Syntaxin-4 (Stx4) in Rattus norvegicus [Q08850]

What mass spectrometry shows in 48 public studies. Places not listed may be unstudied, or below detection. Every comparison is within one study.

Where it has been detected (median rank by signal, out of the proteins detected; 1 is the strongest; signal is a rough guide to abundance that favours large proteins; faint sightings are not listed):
- glomerulus | #1200 of 6200 (1 study)
- kidney tubules | #1300 of 5900 (1 study)
- C6 cells | #660 of 1300 (1 study)
- blood | #780 of 1400 (1 study)
- spinal cord | #1600 of 5500 (4 studies, 170 to 2300)
- cerebellar white matter | #1600 of 4900 (1 study)
- liver | #1500 of 4100 (4 studies, 1200 to 2700)
- lung | #1800 of 5100 (3 studies, 1700 to 2800)
- trigeminal ganglion | #1800 of 4800 (1 study)
- left ventricle | #1900 of 5400 (1 study)
- kidney | #1900 of 5100 (5 studies, 1600 to 3100)
- cerebral cortex | #1700 of 3900 (1 study)
- right ventricle | #2100 of 5300 (1 study)
- Sertoli cells | #1900 of 4400 (1 study)
- cultured neuronal cells | #2300 of 6300 (1 study)
- right atrium | #2200 of 5700 (1 study)
- NR8383 cells | #2300 of 6000 (1 study)
- heart ventricle | #1400 of 2100 (1 study)
- heart | #2400 of 5500 (4 studies, 1700 to 3000)
- cardiomyocytes | #2100 of 4000 (3 studies, 1200 to 3500)
- left atrium | #2500 of 5600 (1 study)
- cardiac fibroblasts | #1800 of 2800 (1 study)
- heart left ventricle | #2100 of 3900 (1 study)
- spleen | #1800 of 2600 (1 study)
- cerebellum molecular layer | #2600 of 5100 (1 study)
- brain | #2400 of 3900 (3 studies, 1600 to 2500)
- frontal cortex | #2700 of 4800 (1 study)
- astrocytes | #2400 of 3700 (1 study)
- primitive heart tube | #3500 of 7100 (1 study)
- neurointermediate lobe of pituitary | #3700 of 7400 (2 studies, 2500 to 4800)
- lateral septum | #2600 of 3800 (1 study)
- medial prefrontal cortex | #2900 of 4500 (1 study)
- R28 cells | #2900 of 4200 (1 study)
- nucleus accumbens | #3400 of 5900 (2 studies, 3000 to 3800)
- hippocampus | #4100 of 8500 (2 studies, 3800 to 4400)
- submandibular gland | #3100 of 4700 (1 study)
- INS-1 cells | #3300 of 5000 (1 study)
- heart primordium | #4100 of 7200 (1 study)
- bone marrow mesenchymal stromal cells | #4500 of 7300 (1 study)
- INS-1E cells | #6100 of 10000 (1 study)

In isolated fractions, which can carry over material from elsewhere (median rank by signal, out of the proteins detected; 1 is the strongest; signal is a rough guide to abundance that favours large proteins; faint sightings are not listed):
- L6 myoblasts, membranes | #410 of 6200 (1 study)

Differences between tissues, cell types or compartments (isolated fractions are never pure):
- heart tissue of rats | left atrium vs left ventricle | 1.5x lower (n=3)